**Protein content of human subcutaneous white adipose tissue (rows 1–287 of 4606)**

Whole pieces of human white adipose tissue were lysed and measured by label-free data-independent mass spectrometry. The tissue is mostly lipid-filled adipocytes but also contains stromal, vascular and immune cells, extracellular matrix and the blood in its vessels.

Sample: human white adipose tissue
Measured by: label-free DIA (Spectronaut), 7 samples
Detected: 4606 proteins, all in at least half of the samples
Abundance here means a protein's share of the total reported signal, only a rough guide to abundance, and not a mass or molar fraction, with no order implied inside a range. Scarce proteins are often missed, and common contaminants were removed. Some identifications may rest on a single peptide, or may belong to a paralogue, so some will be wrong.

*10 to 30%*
HBA1 (Hemoglobin subunit alpha)

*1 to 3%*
ACTB/ACTG1 (Actin, cytoplasmic 1)
ALB (Albumin)
ANXA2 (Annexin A2)
AOC3 (Amine oxidase [copper-containing] 3)
FABP4 (Fatty acid-binding protein, adipocyte)
FGB (Fibrinogen beta chain)
H4C1 (Histone H4)
HBB (Hemoglobin subunit beta)
PLIN4 (Isoform of Q96Q06, Perilipin-4)
S100A10 (Protein S100-A10)

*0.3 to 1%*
ANXA1 (Annexin A1)
ANXA5 (Annexin A5)
ANXA6 (Annexin A6)
ATP5F1A (ATP synthase F(1) complex subunit alpha, mitochondrial)
ATP5F1B (ATP synthase F(1) complex subunit beta, mitochondrial)
CA1 (Carbonic anhydrase 1)
CAV1 (Caveolin-1)
CAVIN1 (Caveolae-associated protein 1)
CD36 (Platelet glycoprotein 4)
COL6A1 (Collagen alpha-1(VI) chain)
COL6A3 (Collagen alpha-3(VI) chain)
CYB5R3 (NADH-cytochrome b5 reductase 3)
EPHX1 (Epoxide hydrolase 1)
FGG (Fibrinogen gamma chain)
GAPDH (Glyceraldehyde-3-phosphate dehydrogenase)
H1-4 (Histone H1.4)
H2BC12/H2BC12L/H2BC5/… (Histone H2B type 1-K)
HBD (Hemoglobin subunit delta)
HSPB1 (Heat shock protein beta-1)
HSPG2 (Basement membrane-specific heparan sulfate proteoglycan core protein)
LMNA (Prelamin-A/C)
LUM (Lumican)
MAOB (Amine oxidase [flavin-containing] B)
OGN (Mimecan)
PLIN1 (Perilipin-1)
PRDX6 (Peroxiredoxin-6)
PRELP (Prolargin)
RPS27A (Ubiquitin-ribosomal protein eS31 fusion protein)
SPTAN1 (Isoform of Q13813, Spectrin alpha chain, non-erythrocytic 1)
TPM4 (Tropomyosin alpha-4 chain)
TUBA1A (Tubulin alpha-1A chain)
TUBB (Tubulin beta chain)
UGP2 (Isoform of Q16851, UTP--glucose-1-phosphate uridylyltransferase)
VCL (Vinculin)
VIM (Vimentin)

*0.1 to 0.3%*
ACSL1 (Long-chain-fatty-acid--CoA ligase 1)
ACTA2 (Actin, aortic smooth muscle)
ACTN1 (Alpha-actinin-1)
ADH1B (All-trans-retinol dehydrogenase [NAD(+)] ADH1B)
ADIRF (Adipogenesis regulatory factor)
AHNAK (Neuroblast differentiation-associated protein AHNAK)
ALDH2 (Aldehyde dehydrogenase, mitochondrial)
ALDOA (Fructose-bisphosphate aldolase A)
APMAP (Adipocyte plasma membrane-associated protein)
BBS7 (BBSome complex member BBS7)
BLVRB (Flavin reductase (NADPH))
CA2 (Carbonic anhydrase 2)
CALM1/CALM2/CALM3 (Calmodulin-1)
CALR (Calreticulin)
CAT (Catalase)
CAVIN3 (Caveolae-associated protein 3)
CD151 (CD151 antigen)
CES1 (Liver carboxylesterase 1)
CFL1 (Cofilin-1)
CLTC (Clathrin heavy chain 1)
COL1A1 (Collagen alpha-1(I) chain)
COL4A1 (Collagen alpha-1(IV) chain)
COL4A2 (Collagen alpha-2(IV) chain)
COL6A2 (Collagen alpha-2(VI) chain)
CPT2 (Carnitine O-palmitoyltransferase 2, mitochondrial)
CRYAB (Alpha-crystallin B chain)
CYB5A (Cytochrome b5)
DCN (Decorin)
DHX57 (Putative ATP-dependent RNA helicase DHX57)
DLC1 (Rho GTPase-activating protein 7)
DNAJC16 (DnaJ homolog subfamily C member 16)
DPT (Dermatopontin)
EEF1A1 (Elongation factor 1-alpha 1)
EHD2 (EH domain-containing protein 2)
ENO1 (Alpha-enolase)
ENSEMBL:ENSBTAP00000018229 (taurus) 54 kDa protein)
FASN (Fatty acid synthase)
FBN1 (Fibrillin-1)
FERMT2 (Fermitin family homolog 2)
FHL1 (Four and a half LIM domains protein 1)
FLNA (Filamin-A)
GNAI1 (Guanine nucleotide-binding protein G(i) subunit alpha-1)
GNB2 (Guanine nucleotide-binding protein G(I)/G(S)/G(T) subunit beta-2)
GPD1 (Glycerol-3-phosphate dehydrogenase [NAD(+)], cytoplasmic)
H2AC4/H2AC7/H2AC25 (Histone H2A type 1-B/E)
HADH (Hydroxyacyl-coenzyme A dehydrogenase, mitochondrial)
HBA2 (Isoform of P69905, GLOBIN domain-containing protein)
HIF1AN (Hypoxia-inducible factor 1-alpha inhibitor)
HNRNPA2B1 (Heterogeneous nuclear ribonucleoproteins A2/B1)
HSP90AA1 (Heat shock protein HSP 90-alpha)
HSP90B1 (Endoplasmin)
HSPA1A/HSPA1B (Heat shock 70 kDa protein 1A)
HSPA8 (Heat shock cognate 71 kDa protein)
HSPE1 (10 kDa heat shock protein, mitochondrial)
IDH1 (Isocitrate dehydrogenase [NADP] cytoplasmic)
ITGB1 (Integrin beta-1)
LAMB1 (Laminin subunit beta-1)
LAMB2 (Laminin subunit beta-2)
LAMC1 (Laminin subunit gamma-1)
LDHA (L-lactate dehydrogenase A chain)
LDHB (L-lactate dehydrogenase B chain)
LGALS1 (Galectin-1)
MAOA (Amine oxidase [flavin-containing] A)
MDH1 (Malate dehydrogenase, cytoplasmic)
MDH2 (Malate dehydrogenase, mitochondrial)
MGST1 (Microsomal glutathione S-transferase 1)
MIF (Macrophage migration inhibitory factor)
MSN (Moesin)
MYH9 (Myosin-9)
MYL12A (Myosin regulatory light chain 12A)
MYO1C (Unconventional myosin-Ic)
NID1 (Nidogen-1)
NID2 (Nidogen-2)
P4HB (Protein disulfide-isomerase)
PF4 (Platelet factor 4)
PGD (6-phosphogluconate dehydrogenase, decarboxylating)
PGK1 (Phosphoglycerate kinase 1)
PLCL2 (Inactive phospholipase C-like protein 2)
PPIA (Peptidyl-prolyl cis-trans isomerase A)
PPIB (Peptidyl-prolyl cis-trans isomerase B)
PRDX1 (Peroxiredoxin-1)
PRXL2A (Peroxiredoxin-like 2A)
RAB1B (Ras-related protein Rab-1B)
RAB7A (Ras-related protein Rab-7a)
RAP1B (Ras-related protein Rap-1b)
RDX (Radixin)
RTN4 (Reticulon-4)
SELENBP1 (Methanethiol oxidase)
SLC25A4 (ADP/ATP translocase 1)
SOD1 (Superoxide dismutase [Cu-Zn])
SPTBN1 (Spectrin beta chain, non-erythrocytic 1)
SYNGAP1 (Ras/Rap GTPase-activating protein SynGAP)
TLN1 (Talin-1)
TLN2 (Talin-2)
TPI1 (Triosephosphate isomerase)
TPM1 (Tropomyosin alpha-1 chain)
YWHAE (14-3-3 protein epsilon)
YWHAZ (14-3-3 protein zeta/delta)

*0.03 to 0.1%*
ACAA2 (3-ketoacyl-CoA thiolase, mitochondrial)
ACADVL (Very long-chain specific acyl-CoA dehydrogenase, mitochondrial)
ACAT1 (Acetyl-CoA acetyltransferase, mitochondrial)
ACO2 (Aconitate hydratase, mitochondrial)
ACOT1 (Acyl-coenzyme A thioesterase 1)
ACTN4 (Alpha-actinin-4)
ACTR3B (Actin-related protein 3B)
AK1 (Adenylate kinase isoenzyme 1)
ALDH6A1 (Methylmalonate-semialdehyde/malonate-semialdehyde dehydrogenase [acylating], mitochondrial)
ALDH9A1 (4-trimethylaminobutyraldehyde dehydrogenase)
ANXA13 (Annexin A13)
APOA1 (Apolipoprotein A-I)
APOC1 (Apolipoprotein C-I)
APOC3 (Apolipoprotein C-III)
ARF4 (ADP-ribosylation factor 4)
ARL6IP5 (PRA1 family protein 3)
ASAH1 (Acid ceramidase)
ASPH (Aspartyl/asparaginyl beta-hydroxylase)
ATF5 (Isoform of Q9Y2D1, Cyclic AMP-dependent transcription factor ATF-5)
ATP5PD (ATP synthase peripheral stalk subunit d, mitochondrial)
ATP5PO (ATP synthase peripheral stalk subunit OSCP, mitochondrial)
BCAP31 (B-cell receptor-associated protein 31)
BSG (Basigin)
CACNG6 (Voltage-dependent calcium channel gamma-6 subunit)
CALB2 (Calretinin)
CANX (Calnexin)
CAPNS1 (Calpain small subunit 1)
CAPZA2 (F-actin-capping protein subunit alpha-2)
CAVIN2 (Caveolae-associated protein 2)
CCT8 (T-complex protein 1 subunit theta)
CNOT3 (CCR4-NOT transcription complex subunit 3)
COL15A1 (Collagen alpha-1(XV) chain)
COL1A2 (Collagen alpha-2(I) chain)
COL5A2 (Collagen alpha-2(V) chain)
COX4I1 (Cytochrome c oxidase subunit 4 isoform 1, mitochondrial)
COX7A1 (Cytochrome c oxidase subunit 7A1, mitochondrial)
COX7A2 (Cytochrome c oxidase subunit 7A2, mitochondrial)
COX7C (Cytochrome c oxidase subunit 7C, mitochondrial)
CREBZF (CREB/ATF bZIP transcription factor)
CS (Citrate synthase, mitochondrial)
CSTB (Cystatin-B)
CYBRD1 (Plasma membrane ascorbate-dependent reductase CYBRD1)
DDT (D-dopachrome decarboxylase)
DLST (Dihydrolipoyllysine-residue succinyltransferase component of 2-oxoglutarate dehydrogenase complex, mitochondrial)
DYNC1H1 (Cytoplasmic dynein 1 heavy chain 1)
EEF2 (Elongation factor 2)
EIF5A (Eukaryotic translation initiation factor 5A-1)
EPB41L2 (Band 4.1-like protein 2)
ESYT1 (Extended synaptotagmin-1)
ETFB (Electron transfer flavoprotein subunit beta)
FAH (Fumarylacetoacetase)
FMOD (Fibromodulin)
FN1 (Fibronectin)
GANAB (Neutral alpha-glucosidase AB)
GBE1 (1,4-alpha-glucan-branching enzyme)
GDI2 (Rab GDP dissociation inhibitor beta)
GNB1 (Guanine nucleotide-binding protein G(I)/G(S)/G(T) subunit beta-1)
GNG2 (Guanine nucleotide-binding protein G(I)/G(S)/G(O) subunit gamma-2)
GPI (Glucose-6-phosphate isomerase)
GPX1 (Glutathione peroxidase 1)
GSN (Gelsolin)
HADHA (Trifunctional enzyme subunit alpha, mitochondrial)
HBE1 (Hemoglobin subunit epsilon)
HBG1 (Hemoglobin subunit gamma-1)
HMGN3 (Isoform of Q15651, High mobility group nucleosome-binding domain-containing protein 3)
HNRNPK (Heterogeneous nuclear ribonucleoprotein K)
HP (Haptoglobin)
HSPA5 (Endoplasmic reticulum chaperone BiP)
HSPA9 (Stress-70 protein, mitochondrial)
HSPB6 (Heat shock protein beta-6)
IDH3A (Isocitrate dehydrogenase [NAD] subunit alpha, mitochondrial)
IGHA2 (Isoform of P01877, Immunoglobulin heavy constant alpha 2)
IGHM (Immunoglobulin heavy constant mu)
IQGAP1 (Ras GTPase-activating-like protein IQGAP1)
KRT8 (Keratin, type II cytoskeletal 8)
LAMA4 (Laminin subunit alpha-4)
LGALS3 (Galectin-3)
LIPE (Hormone-sensitive lipase)
MGLL (Monoglyceride lipase)
MMP14 (Matrix metalloproteinase-14)
MMRN1 (Multimerin-1)
MT-CO2 (Cytochrome c oxidase subunit 2)
MTHFD1 (C-1-tetrahydrofolate synthase, cytoplasmic)
MYL6 (Myosin light polypeptide 6)
NDUFC2 (NADH dehydrogenase [ubiquinone] 1 subunit C2)
OR1M1 (Olfactory receptor 1M1)
PCYOX1 (Prenylcysteine oxidase 1)
PDIA3 (Protein disulfide-isomerase A3)
PDIA6 (Protein disulfide-isomerase A6)
PEBP1 (Phosphatidylethanolamine-binding protein 1)
PFN1 (Profilin-1)
PGRMC1 (Membrane-associated progesterone receptor component 1)
PHB1 (Prohibitin 1)
PHB2 (Prohibitin-2)
PHGDH (D-3-phosphoglycerate dehydrogenase)
PLEC (Plectin)
PRDX2 (Peroxiredoxin-2)
PRDX3 (Thioredoxin-dependent peroxide reductase, mitochondrial)
PRKAR2B (cAMP-dependent protein kinase type II-beta regulatory subunit)
PRKCSH (Glucosidase 2 subunit beta)
PYGB (Glycogen phosphorylase, brain form)
PYGL (Glycogen phosphorylase, liver form)
RAB10 (Ras-related protein Rab-10)
RAB11B (Ras-related protein Rab-11B)
RAB17 (Ras-related protein Rab-17)
RAB5C (Ras-related protein Rab-5C)
RAN (GTP-binding nuclear protein Ran)
RDH5 (Retinol dehydrogenase 5)
RELA (Isoform of Q04206, RHD domain-containing protein)
RETSAT (All-trans-retinol 13,14-reductase)
RHOA (Transforming protein RhoA)
RNH1 (Ribonuclease inhibitor)
RPL6 (Large ribosomal subunit protein eL6)
RPS19 (Small ribosomal subunit protein eS19)
RPS25 (Small ribosomal subunit protein eS25)
RPS9 (Small ribosomal subunit protein uS4)
RRAS (Ras-related protein R-Ras)
RTN3 (Reticulon-3)
S100A13 (Protein S100-A13)
S100A4 (Protein S100-A4)
S100B (Protein S100-B)
SAR1A (Small COPII coat GTPase SAR1A)
SAR1B (Small COPII coat GTPase SAR1B)
SLC25A1 (Tricarboxylate transport protein, mitochondrial)
SLC25A3 (Solute carrier family 25 member 3)
STIP1 (Stress-induced-phosphoprotein 1)
SUCLG2 (Succinate--CoA ligase [GDP-forming] subunit beta, mitochondrial)
SUGP2 (SURP and G-patch domain-containing protein 2)
SYPL1 (Synaptophysin-like protein 1)
TAGLN2 (Transgelin-2)
TF (Serotransferrin)
TKT (Transketolase)
TMEM43 (Transmembrane protein 43)
TNS1 (Isoform of Q9HBL0, Tensin-1)
TPM3 (Tropomyosin alpha-3 chain)
TPSB2 (Isoform of P20231, Peptidase S1 domain-containing protein)
TUBA8 (Tubulin alpha-8 chain)
UBE2V1 (Ubiquitin-conjugating enzyme E2 variant 1)
VCP (Transitional endoplasmic reticulum ATPase)
VDAC1 (Non-selective voltage-gated ion channel VDAC1)
VDAC2 (Non-selective voltage-gated ion channel VDAC2)
WDR1 (WD repeat-containing protein 1)
YWHAG (14-3-3 protein gamma)

Blood proteins such as hemoglobin, albumin, fibrinogen and carbonic anhydrase 1 rank among the most abundant, because the tissue is well perfused and retains blood in its vessels. Adipocyte proteins (PLIN4, PLIN1, FABP4, CD36, AOC3) and caveolar proteins (CAV1, CAVIN1) sit near the top with extracellular matrix components such as collagen VI, lumican, mimecan, prolargin and perlecan.